# trxA Thioredoxin in Clostridioides difficile

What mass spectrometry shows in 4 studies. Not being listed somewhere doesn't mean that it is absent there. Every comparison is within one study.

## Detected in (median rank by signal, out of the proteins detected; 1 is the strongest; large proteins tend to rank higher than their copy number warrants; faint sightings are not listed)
  cultured cells — rank 160 of 1600 (3 studies, 78 to 240)
  cultured cells (Clostridioides difficile with Agathobacter rectalis) — rank 280 of 1700 (1 study)

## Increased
  spores of Clostridioides difficile 630 vs vegetative cells of Clostridioides difficile 630 grown in culture | spores vs vegetative cells | 7.4× (n=3)

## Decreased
  Clostridioides difficile 630 grown anaerobically in mGAM medium | co-culture with Agathobacter rectalis vs mono-culture | 1.8× (n=4)